## sin-3, Paired amphipathic helix protein sin-3, Caenorhabditis elegans

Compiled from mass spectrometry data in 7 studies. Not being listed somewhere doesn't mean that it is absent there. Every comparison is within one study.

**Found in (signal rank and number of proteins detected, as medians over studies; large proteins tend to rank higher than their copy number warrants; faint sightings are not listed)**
• whole animal | no. 3000 of 5500 (2 studies, 2800 to 3200)
• whole body | no. 3000 of 5300 (2 studies, 2500 to 3500)
• young adult | no. 3400 of 5400 (1 study)

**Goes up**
• day 6 vs day 0, wild type, in insoluble protein aggregates from Caenorhabditis elegans: 1.6× (n=3)
• ufd-3 mutant vs wild type, in whole Caenorhabditis elegans worms: 1.6× (n=3)
• adult day 12 vs adult day 2, both control RNAi, in whole adult Caenorhabditis elegans worms fed E. coli HT115: 1.6× (n=5)